== Bacillus subtilis rplC Large ribosomal subunit protein uL3 ==

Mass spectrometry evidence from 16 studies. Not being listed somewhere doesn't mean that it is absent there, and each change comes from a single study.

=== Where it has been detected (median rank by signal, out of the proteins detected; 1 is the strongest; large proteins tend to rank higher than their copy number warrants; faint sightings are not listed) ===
- pellicle biofilm: rank 83 of 2500 (1 study)
- cultured cells: rank 90 of 1600 (9 studies, middle half 40 to 180)
- spores: rank 150 of 1500 (2 studies, 45 to 260)
- spores and germinating cells: rank 540 of 1500 (1 study)

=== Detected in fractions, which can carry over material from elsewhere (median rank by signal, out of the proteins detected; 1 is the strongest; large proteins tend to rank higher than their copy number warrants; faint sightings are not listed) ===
- cultured cells, cytosol: rank 110 of 930 (2 studies, 100 to 110)
- cultured cells, soluble fraction: rank 150 of 1700 (1 study)
- cultured cells, culture medium: rank 320 of 1300 (1 study)

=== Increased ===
- 75 g/L surfactin (10 min) vs untreated — Bacillus subtilis strain 168 (KM0) cells grown in mineral salt medium — 1.8-fold (n=3)

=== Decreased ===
- 3% ethanol (60 min) vs untreated — Bacillus subtilis PY79 wild-type cells — 1.9-fold (n=3)
- 3% ethanol (60 min) vs untreated, in stressosome deletion strain — Bacillus subtilis PY79 cells with clean deletion of rsbRA-rsbS and all other stressosome components — 2.3-fold (n=3)
- 3% ethanol (60 min) vs untreated, in rsbRA/rsbS stop-codon strain — Bacillus subtilis PY79 cells with stop codons in rsbRA and rsbS and deletion of other stressosome components — 1.6-fold (n=3)
- 60 min at 54 °C vs before heat shock, wild type — Bacillus subtilis cultures grown in LB medium at 37 °C — 1.6-fold (n=3)
- 60 min at 54 °C vs before heat shock, ymcA deletion — Bacillus subtilis cultures grown in LB medium at 37 °C — 1.8-fold (n=3)
- transition phase vs late exponential phase, wild type — Bacillus subtilis 168 cells grown in LB — 2.2-fold (n=4)
- 20 h vs 8 h of biofilm growth — pellicle biofilm of Bacillus subtilis NCIB 3610 — 1.6-fold (n=3)